# IFNAR2 (Interferon alpha/beta receptor 2) in Homo sapiens

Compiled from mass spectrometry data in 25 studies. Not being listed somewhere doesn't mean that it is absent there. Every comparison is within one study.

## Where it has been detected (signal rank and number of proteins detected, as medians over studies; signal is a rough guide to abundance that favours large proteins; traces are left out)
- urine [#650 of 1700 (6 studies, 280 to 1300)]
- MM.1S cells [#4500 of 7600 (2 studies, 4100 to 5000)]
- SK-MEL-28 cells [#6400 of 11000 (1 study)]

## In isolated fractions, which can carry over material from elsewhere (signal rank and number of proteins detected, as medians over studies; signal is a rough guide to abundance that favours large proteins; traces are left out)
- AMO-1 cells, cell surface [#560 of 3400 (1 study)]

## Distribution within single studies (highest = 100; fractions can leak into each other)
- BT-549 cells 100, HCC70 cells 77, HCC1187 cells 70, HCC1569 cells 66, down to LCC2 cells 51
- Kasumi-10 cells 100, ALL-PO cells 69, TALL-104 cells 69, CCRF-HSB-2 cells 67, down to BE-13 cells 23

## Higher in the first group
- newly synthesized secreted proteins in culture medium of patient-derived colon organoids; microsatellite stable colorectal cancer vs healthy colon: 9.2-fold (n=3)
- human Huh7 hepatoma cells; 10 mM FAC vs untreated: 1.6-fold (n=4)
- human Huh7 hepatoma cells; 10 mM FAC with copper vs untreated: 1.7-fold (n=4)
- human Jurkat T cells; activation for 18 h vs unstimulated: 2.5-fold (n=3)
- human MDA-MB-231 breast cancer cells; palbociclib (7 days) vs DMSO, in serum-containing medium: 1.6-fold (n=2)
- human MDA-MB-231 breast cancer cells; palbociclib (7 days) vs DMSO, serum-free medium for the last 24 h: 1.3-fold (n=3)
- conditioned medium of placenta-derived mesenchymal stromal cells from human donors; IL-1β priming vs unprimed: 3.3-fold (n=3)
- human SU-DHL-6 diffuse large B cell lymphoma cells; DOT1L inhibitor plus EZH2 inhibitor vs DMSO: 1.9-fold (n=4)
- urine of people in living kidney transplantation; recipients 4 weeks after transplantation vs donors before transplantation: 1.8-fold (n=23)
- urine of people in living kidney transplantation; recipients 1 year after transplantation vs donors before transplantation: 3.2-fold (n=4)

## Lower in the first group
- human HFFF-TERT fibroblasts, cell-surface glycoprotein enrichment; vaccinia virus infection (18 h) vs mock: 5.6-fold (n=2)
- conditioned medium of human MIA PaCa-2 cells; MMP15 siRNA vs control siRNA: 2.2-fold (n=3)

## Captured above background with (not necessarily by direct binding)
- streptavidin pull-downs of surface proximity-biotinylated proteins from human BLM melanoma cells; anti-PD-L1 proximity biotinylation pull-down vs IgG1 isotype control: 4-fold (n=3)
- streptavidin pull-downs of biotinylated proteins from human MRC-5/hTERT lung fibroblasts expressing TurboID fusions; IFNAR2-TurboID vs Lyn11-GFP-TurboID, no IFN-α2: quantified only in IFNAR2 0 min (n=3)
- streptavidin pull-downs of biotinylated proteins from human MRC-5/hTERT lung fibroblasts expressing TurboID fusions; IFNAR2-TurboID vs Lyn11-GFP-TurboID, both with IFN-α2 for 20 min: quantified only in IFNAR2 20 min (n=3)
- streptavidin pull-downs of biotinylated proteins from human MRC-5/hTERT lung fibroblasts expressing TurboID fusions; IFNAR2-TurboID vs Lyn11-GFP-TurboID, both with IFN-α2 for 60 min: quantified only in IFNAR2 60 min (n=3)

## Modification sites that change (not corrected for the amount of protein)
- S384 phosphorylation (P48551): human cardiac myocytes (HCM) in culture; 10% serum (10 min) vs untreated: 1.6-fold lower (n=4)
- S400 phosphorylation (P48551): human Jurkat T cells; activation for 18 h vs unstimulated: 2.5-fold higher (n=3)
- S400 phosphorylation (P48551): human PANC-1 pancreatic carcinoma cells; vvDD-IL2 vaccinia virus infection vs mock: 1.5-fold lower (n=4)
- S400 phosphorylation (P48551): human retinal pigment epithelial cells; okadaic acid vs untreated: 1.4-fold lower (n=3)